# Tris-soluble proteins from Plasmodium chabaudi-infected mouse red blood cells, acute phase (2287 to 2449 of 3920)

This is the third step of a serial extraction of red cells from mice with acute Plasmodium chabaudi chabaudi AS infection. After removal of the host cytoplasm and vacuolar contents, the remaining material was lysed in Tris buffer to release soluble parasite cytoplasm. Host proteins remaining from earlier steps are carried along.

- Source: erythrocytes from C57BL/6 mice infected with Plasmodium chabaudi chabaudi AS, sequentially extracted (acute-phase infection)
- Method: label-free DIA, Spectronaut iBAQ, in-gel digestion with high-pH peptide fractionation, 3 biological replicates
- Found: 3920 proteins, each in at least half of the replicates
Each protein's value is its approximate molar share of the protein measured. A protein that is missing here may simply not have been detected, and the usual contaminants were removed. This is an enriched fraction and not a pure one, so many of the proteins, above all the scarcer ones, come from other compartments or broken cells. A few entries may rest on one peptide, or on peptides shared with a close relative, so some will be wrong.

Tmem30a (Cell cycle control protein 50A) from Mus musculus: 8 ppm, known location: membrane and cell membrane; Ilvbl (2-hydroxyacyl-CoA lyase 2) from Mus musculus: 8 ppm, known location: endoplasmic reticulum; Gtpbp1 (GTP-binding protein 1) from Mus musculus: 8 ppm, known location: cytoplasm; PCHAS_0109300 (RNA-binding protein 25, putative) from Plasmodium chabaudi: 8 ppm; PCHAS_0417700 (ubiquitin specific protease, putative) from Plasmodium chabaudi: 8 ppm; H2-K1 (H-2 class I histocompatibility antigen, K-B alpha chain) from Mus musculus: 8 ppm, known location: membrane; Fbxo7 (F-box only protein 7) from Mus musculus: 7.9 ppm, known location: cytoplasm and nucleus; Tacc1 (Transforming acidic coiled-coil-containing protein 1) from Mus musculus: 7.9 ppm, known location: cytoplasm and nucleus; Echdc1 (Ethylmalonyl-CoA decarboxylase) from Mus musculus: 7.9 ppm, known location: cytoplasm and cytosol; Lypla1 (Acyl-protein thioesterase 1) from Mus musculus: 7.9 ppm, known location: cytoplasm and cell membrane; Grsf1 (G-rich sequence factor 1) from Mus musculus: 7.9 ppm, known location: mitochondrion; Cd55 (Complement decay-accelerating factor, GPI-anchored) from Mus musculus: 7.9 ppm, known location: cell membrane.
Mif (Macrophage migration inhibitory factor) from Mus musculus: 7.9 ppm, known location: secreted and cytoplasm; Cd82 (CD82 antigen) from Mus musculus: 7.9 ppm, known location: cell membrane and cytoplasmic vesicle; Btnl10 (Butyrophilin-like protein 10) from Mus musculus: 7.9 ppm, known location: membrane; Wasf2 (Actin-binding protein WASF2) from Mus musculus: 7.9 ppm, known location: cytoplasm and cytoskeleton; Ndufb6 (NADH dehydrogenase [ubiquinone] 1 beta subcomplex subunit 6) from Mus musculus: 7.9 ppm, known location: mitochondrion; Atp2a1 (Sarcoplasmic/endoplasmic reticulum calcium ATPase 1) from Mus musculus: 7.9 ppm, known location: endoplasmic reticulum and sarcoplasmic reticulum membrane; Lyz2 (Lysozyme C-2) from Mus musculus: 7.8 ppm, known location: secreted; Septin9 (Septin-9) from Mus musculus: 7.8 ppm, known location: cytoplasm and cytoskeleton; PCHAS_1205800 (PPPDE peptidase, putative) from Plasmodium chabaudi: 7.8 ppm; Vwa8 (von Willebrand factor A domain-containing protein 8) from Mus musculus: 7.8 ppm, known location: mitochondrion; PCHAS_0904600 (conserved protein, unknown function) from Plasmodium chabaudi: 7.8 ppm; Arg1 (Arginase-1) from Mus musculus: 7.8 ppm, known location: cytoplasm and cytoplasmic granule.
Flad1 (FAD synthase) from Mus musculus: 7.8 ppm, known location: cytoplasm; Pheta2 (Sesquipedalian-2) from Mus musculus: 7.8 ppm, known location: early endosome and recycling endosome; PCHAS_1420100 (golgi protein 1, putative) from Plasmodium chabaudi: 7.8 ppm; Trim21 (E3 ubiquitin-protein ligase TRIM21) from Mus musculus: 7.7 ppm, known location: cytoplasm and cytoplasmic vesicle; PCHAS_0522700 (transmembrane emp24 domain-containing protein, putative) from Plasmodium chabaudi: 7.7 ppm; Gc (Vitamin D-binding protein) from Mus musculus: 7.7 ppm, known location: secreted; PCHAS_0405000 (DNA-(apurinic or apyrimidinic site) lyase, putative) from Plasmodium chabaudi: 7.7 ppm; Flot2 (Flotillin-2) from Mus musculus: 7.7 ppm, known location: cell membrane and membrane; PCHAS_0503300 (eukaryotic translation initiation factor subunit eIF2A, putative) from Plasmodium chabaudi: 7.7 ppm; Anxa6 (Annexin A6) from Mus musculus: 7.7 ppm, known location: cytoplasm and melanosome; Nampt (Nicotinamide phosphoribosyltransferase) from Mus musculus: 7.7 ppm, known location: nucleus and cytoplasm; Pitpnb (Phosphatidylinositol transfer protein beta isoform) from Mus musculus: 7.7 ppm, known location: Golgi and endoplasmic reticulum.
Tmx3 (Protein disulfide-isomerase TMX3) from Mus musculus: 7.7 ppm, known location: endoplasmic reticulum; Pbdc1 (Protein PBDC1) from Mus musculus: 7.6 ppm; Mrps18a (Large ribosomal subunit protein mL66) from Mus musculus: 7.6 ppm, known location: mitochondrion; PCHAS_1408100 (TOM1-like protein, putative) from Plasmodium chabaudi: 7.6 ppm; Dnaja1 (DnaJ homolog subfamily A member 1) from Mus musculus: 7.6 ppm, known location: membrane and cytoplasm; PCHAS_1341300 (conserved Plasmodium protein, unknown function) from Plasmodium chabaudi: 7.6 ppm; Pygl (Glycogen phosphorylase, liver form) from Mus musculus: 7.6 ppm, known location: cytoplasm and cytosol; PCHAS_0717800 (mediator of RNA polymerase II transcription subunit 7, putative) from Plasmodium chabaudi: 7.6 ppm; Rdh14 (Retinol dehydrogenase 14) from Mus musculus: 7.6 ppm; Aars2 (Alanine--tRNA ligase, mitochondrial) from Mus musculus: 7.6 ppm, known location: mitochondrion; Atg2a (Autophagy-related protein 2 homolog A) from Mus musculus: 7.6 ppm, known location: preautophagosomal structure membrane and lipid droplet; PCHAS_0721100 (U3 small nucleolar ribonucleoprotein protein IMP4, putative) from Plasmodium chabaudi: 7.5 ppm.
Nup62 (Nuclear pore glycoprotein p62) from Mus musculus: 7.5 ppm, known location: nucleus and nuclear pore complex; PCHAS_1456000 (AP2 domain transcription factor, putative) from Plasmodium chabaudi: 7.5 ppm; PCHAS_1226600 (tRNA pseudouridine synthase, putative) from Plasmodium chabaudi: 7.5 ppm; PCHAS_1457500 (ATP-dependent RNA helicase DBP9, putative) from Plasmodium chabaudi: 7.5 ppm; Litaf (Lipopolysaccharide-induced tumor necrosis factor-alpha factor homolog) from Mus musculus: 7.5 ppm, known location: cytoplasm and nucleus; PCHAS_0905100 (pescadillo homolog, putative) from Plasmodium chabaudi: 7.5 ppm; Ube2h (Ubiquitin-conjugating enzyme E2 H) from Mus musculus: 7.5 ppm; PCHAS_1235600 (mediator of RNA polymerase II transcription subunit 17, putative) from Plasmodium chabaudi: 7.5 ppm; PCHAS_1101000 (skeleton-binding protein 1, putative) from Plasmodium chabaudi: 7.5 ppm; Wdr48 (WD repeat-containing protein 48) from Mus musculus: 7.5 ppm, known location: nucleus and cytoplasm; Vars2 (Valine--tRNA ligase, mitochondrial) from Mus musculus: 7.4 ppm, known location: mitochondrion; Strn4 (Striatin-4) from Mus musculus: 7.4 ppm, known location: cytoplasm and membrane.
Cyfip1 (Cytoplasmic FMR1-interacting protein 1) from Mus musculus: 7.4 ppm, known location: cytoplasm and perinuclear region; Ltbp1 (Latent-transforming growth factor beta-binding protein 1) from Mus musculus: 7.4 ppm, known location: secreted and extracellular space; Scamp4 (Secretory carrier-associated membrane protein 4) from Mus musculus: 7.3 ppm, known location: membrane; Trim56 (E3 ubiquitin-protein ligase TRIM56) from Mus musculus: 7.3 ppm, known location: cytoplasm; PCHAS_1361700 (TLD domain-containing protein, putative) from Plasmodium chabaudi: 7.3 ppm; Cyp20a1 (Cytochrome P450 20A1) from Mus musculus: 7.3 ppm, known location: membrane; Asl (Argininosuccinate lyase) from Mus musculus: 7.3 ppm; Efhd2 (EF-hand domain-containing protein D2) from Mus musculus: 7.3 ppm, known location: membrane raft; Coq6 (Ubiquinone biosynthesis monooxygenase COQ6, mitochondrial) from Mus musculus: 7.3 ppm, known location: mitochondrion and Golgi; Drg2 (Developmentally-regulated GTP-binding protein 2) from Mus musculus: 7.3 ppm, known location: nucleus and cytoplasm; Clcn3 (H(+)/Cl(-) exchange transporter 3) from Mus musculus: 7.3 ppm, known location: cytoplasmic vesicle and secretory vesicle membrane; Prkaca (cAMP-dependent protein kinase catalytic subunit alpha) from Mus musculus: 7.3 ppm, known location: cytoplasm and cell membrane.
Wdr44 (WD repeat-containing protein 44) from Mus musculus: 7.2 ppm, known location: cytoplasm and cytosol; PCHAS_1030500 (ubiquitin-conjugating enzyme E2, putative) from Plasmodium chabaudi: 7.2 ppm; Adgrg1 (Adhesion G-protein coupled receptor G1) from Mus musculus: 7.2 ppm, known location: cell membrane and secreted; Gtpbp3 (5-taurinomethyluridine-[tRNA] synthase subunit GTPB3, mitochondrial) from Mus musculus: 7.2 ppm, known location: mitochondrion; PCHAS_0600100 (fam-a protein) from Plasmodium chabaudi: 7.2 ppm; Cast (Calpastatin) from Mus musculus: 7.2 ppm; Pecam1 (Platelet endothelial cell adhesion molecule) from Mus musculus: 7.1 ppm, known location: cell membrane and membrane raft; Nanp (N-acylneuraminate-9-phosphatase) from Mus musculus: 7.1 ppm; PCHAS_0610900 (conserved Plasmodium protein, unknown function) from Plasmodium chabaudi: 7.1 ppm; Slc25a10 (Mitochondrial dicarboxylate carrier) from Mus musculus: 7.1 ppm, known location: mitochondrion; Celf2 (CUGBP Elav-like family member 2) from Mus musculus: 7.1 ppm, known location: nucleus and cytoplasm; Adpgk (ADP-dependent glucokinase) from Mus musculus: 7.1 ppm, known location: secreted.
PCHAS_1203400 (RNA-binding protein, putative) from Plasmodium chabaudi: 7.1 ppm; Irag2 (Inositol 1,4,5-triphosphate receptor associated 2) from Mus musculus: 7.1 ppm, known location: cytoplasm and endoplasmic reticulum; PCHAS_0306600 (merozoite surface protein 4/5, putative) from Plasmodium chabaudi: 7 ppm; Hmox2 (Heme oxygenase 2) from Mus musculus: 7 ppm, known location: microsome membrane and endoplasmic reticulum; PCHAS_1326500 (conserved Plasmodium protein, unknown function) from Plasmodium chabaudi: 7 ppm; Strn3 (Striatin-3) from Mus musculus: 7 ppm, known location: cytoplasm and membrane; Cops5 (COP9 signalosome complex subunit 5) from Mus musculus: 7 ppm, known location: cytoplasm and cytosol; Selenoo (Protein adenylyltransferase SelO, mitochondrial) from Mus musculus: 6.9 ppm, known location: mitochondrion; PCHAS_1131500 (NLI interacting factor-like phosphatase, putative) from Plasmodium chabaudi: 6.9 ppm; Ezr (Ezrin) from Mus musculus: 6.9 ppm, known location: apical cell membrane and cell projection; Anxa4 (Annexin A4) from Mus musculus: 6.9 ppm, known location: zymogen granule membrane; Ano6 (Anoctamin-6) from Mus musculus: 6.9 ppm, known location: cell membrane.
Mrps15 (Small ribosomal subunit protein uS15m) from Mus musculus: 6.9 ppm, known location: mitochondrion; Trmt10c (tRNA methyltransferase 10 homolog C) from Mus musculus: 6.9 ppm, known location: mitochondrion; Trpv2 (Transient receptor potential cation channel subfamily V member 2) from Mus musculus: 6.9 ppm, known location: cell membrane and cytoplasm; Hnrnpdl (Heterogeneous nuclear ribonucleoprotein D-like) from Mus musculus: 6.8 ppm, known location: nucleus and cytoplasm; PCHAS_0625300 (fam-a protein) from Plasmodium chabaudi: 6.8 ppm; PCHAS_0837300 (fam-a protein) from Plasmodium chabaudi: 6.8 ppm; Nucb2 (Nucleobindin-2) from Mus musculus: 6.8 ppm, known location: cytoplasm and perikaryon; PCHAS_1236600 (conserved protein, unknown function) from Plasmodium chabaudi: 6.8 ppm; PCHAS_0720900 (conserved Plasmodium protein, unknown function) from Plasmodium chabaudi: 6.8 ppm; Adss2 (Adenylosuccinate synthetase isozyme 2) from Mus musculus: 6.8 ppm, known location: cytoplasm and mitochondrion; PCHAS_1124300 (conserved Plasmodium protein, unknown function) from Plasmodium chabaudi: 6.8 ppm; PCHAS_1401800 (fam-a protein) from Plasmodium chabaudi: 6.8 ppm.
Myo1c (Unconventional myosin-Ic) from Mus musculus: 6.8 ppm, known location: cytoplasm and nucleus; PCHAS_1321000 (RNA-binding protein, putative) from Plasmodium chabaudi: 6.8 ppm; Sppl2a (Signal peptide peptidase-like 2A) from Mus musculus: 6.8 ppm, known location: late endosome membrane and lysosome; PCHAS_0729200 (protein SOC1, putative) from Plasmodium chabaudi: 6.8 ppm; Larp1 (La-related protein 1) from Mus musculus: 6.8 ppm, known location: cytoplasm and cytoplasmic granule; Slc6a9 (Sodium- and chloride-dependent glycine transporter 1) from Mus musculus: 6.8 ppm, known location: cell membrane; Ripor3 (RIPOR family member 3) from Mus musculus: 6.8 ppm; Tiprl (TIP41-like protein) from Mus musculus: 6.8 ppm, known location: cytoplasm; PCHAS_0714000 (3-oxo-5-alpha-steroid 4-dehydrogenase, putative) from Plasmodium chabaudi: 6.7 ppm; Rock2 (Rho-associated protein kinase 2) from Mus musculus: 6.7 ppm, known location: cytoplasm and cell membrane; Mrps10 (Small ribosomal subunit protein uS10m) from Mus musculus: 6.7 ppm, known location: mitochondrion; PCHAS_1352900 (U3 small nucleolar RNA-associated protein 4, putative) from Plasmodium chabaudi: 6.7 ppm.
PCHAS_0211100 (RING zinc finger protein, putative) from Plasmodium chabaudi: 6.7 ppm; Fastkd5 (FAST kinase domain-containing protein 5, mitochondrial) from Mus musculus: 6.7 ppm, known location: mitochondrion; Coq3 (Ubiquinone biosynthesis O-methyltransferase, mitochondrial) from Mus musculus: 6.7 ppm, known location: mitochondrion; Gucy1b1 (Guanylate cyclase soluble subunit beta-1) from Mus musculus: 6.7 ppm, known location: cytoplasm; Prnp (Major prion protein) from Mus musculus: 6.7 ppm, known location: cell membrane and Golgi; Mpi (Mannose-6-phosphate isomerase) from Mus musculus: 6.6 ppm, known location: cytoplasm; PCHAS_1024400 (conserved Plasmodium protein, unknown function) from Plasmodium chabaudi: 6.6 ppm; Nqo2 (Ribosyldihydronicotinamide dehydrogenase [quinone]) from Mus musculus: 6.6 ppm, known location: cytoplasm; PCHAS_1302400 (fam-a protein) from Plasmodium chabaudi: 6.6 ppm; PCHAS_1131900 (conserved Plasmodium protein, unknown function) from Plasmodium chabaudi: 6.6 ppm; Slc25a13 (Electrogenic aspartate/glutamate antiporter SLC25A13, mitochondrial) from Mus musculus: 6.6 ppm, known location: mitochondrion; PCHAS_1007900 (chaperone protein DnaJ, putative) from Plasmodium chabaudi: 6.6 ppm.
Nudt8 (Mitochondrial coenzyme A diphosphatase NUDT8) from Mus musculus: 6.6 ppm, known location: mitochondrion; Copg1 (Coatomer subunit gamma-1) from Mus musculus: 6.6 ppm, known location: cytoplasm and cytosol; Nt5dc3 (5'-nucleotidase domain-containing protein 3) from Mus musculus: 6.5 ppm; PCHAS_1426200 (CS domain protein, putative) from Plasmodium chabaudi: 6.5 ppm; PCHAS_1411700 (ATP synthase subunit gamma, mitochondrial, putative) from Plasmodium chabaudi: 6.5 ppm; Lrrc47 (Leucine-rich repeat-containing protein 47) from Mus musculus: 6.5 ppm; Ppm1a (Protein phosphatase 1A) from Mus musculus: 6.5 ppm, known location: nucleus and cytoplasm; Yme1l1 (ATP-dependent zinc metalloprotease YME1L1) from Mus musculus: 6.5 ppm, known location: mitochondrion; Dnaja4 (DnaJ homolog subfamily A member 4) from Mus musculus: 6.5 ppm, known location: membrane; Snx12 (Sorting nexin-12) from Mus musculus: 6.5 ppm, known location: membrane; Rap2b (Ras-related protein Rap-2b) from Mus musculus: 6.5 ppm, known location: recycling endosome membrane; Dsp (Desmoplakin) from Mus musculus: 6.5 ppm, known location: cell junction and desmosome.
PCHAS_1200100 (fam-a protein) from Plasmodium chabaudi: 6.4 ppm; PCHAS_0927900 (phosphoacetylglucosamine mutase, putative) from Plasmodium chabaudi: 6.4 ppm; PCHAS_1041500 (lysophospholipase, putative) from Plasmodium chabaudi: 6.4 ppm; PCHAS_1457700 (sulfhydryl oxidase, putative) from Plasmodium chabaudi: 6.4 ppm; Pdpr (Pyruvate dehydrogenase phosphatase regulatory subunit, mitochondrial) from Mus musculus: 6.4 ppm, known location: mitochondrion; PCHAS_0205000 (asparagine and aspartate rich protein 2, putative) from Plasmodium chabaudi: 6.4 ppm; PCHAS_1117400 (trafficking protein particle complex subunit 6A, putative) from Plasmodium chabaudi: 6.4 ppm; PCHAS_0213700 (fam-a protein) from Plasmodium chabaudi: 6.3 ppm; Glul (Glutamine synthetase) from Mus musculus: 6.3 ppm, known location: cytoplasm and cytosol; PCHAS_1451300 (microgamete surface protein MiGS, putative) from Plasmodium chabaudi: 6.3 ppm; PCHAS_1345000 (lactate dehydrogenase, putative) from Plasmodium chabaudi: 6.3 ppm; Mark2 (Serine/threonine-protein kinase MARK2) from Mus musculus: 6.3 ppm, known location: cell membrane and lateral cell membrane.
Mfn1 (Mitofusin-1) from Mus musculus: 6.3 ppm, known location: mitochondrion; PCHAS_0723500 (EF-hand calcium-binding domain-containing protein, putative) from Plasmodium chabaudi: 6.3 ppm; Lman2l (VIP36-like protein) from Mus musculus: 6.3 ppm, known location: endoplasmic reticulum and Golgi; Cisd1 (CDGSH iron-sulfur domain-containing protein 1) from Mus musculus: 6.2 ppm, known location: mitochondrion; Nat2 (Arylamine N-acetyltransferase 2) from Mus musculus: 6.2 ppm, known location: cytoplasm; Mbl1 (Mannose-binding protein A) from Mus musculus: 6.2 ppm, known location: secreted; Capg (Macrophage-capping protein) from Mus musculus: 6.2 ppm, known location: nucleus and cytoplasm.